**rpl902 – Large ribosomal subunit protein uL6B, Schizosaccharomyces pombe**

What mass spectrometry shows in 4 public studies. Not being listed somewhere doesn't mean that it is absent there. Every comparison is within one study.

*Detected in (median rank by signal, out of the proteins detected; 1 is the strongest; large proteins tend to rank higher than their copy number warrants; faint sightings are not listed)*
cultured cells	no. 420 of 2400 (3 studies, 330 to 960)

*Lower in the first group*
phosphate-free medium for 4 h vs before starvation [Schizosaccharomyces pombe whole-cell lysates]: 1.5x
phosphate-free medium for 8 h vs before starvation [Schizosaccharomyces pombe whole-cell lysates]: 3.2x
phosphate-free medium for 12 h vs before starvation [Schizosaccharomyces pombe whole-cell lysates]: 4.5x
phosphate-free medium for 24 h vs before starvation [Schizosaccharomyces pombe whole-cell lysates]: 6.7x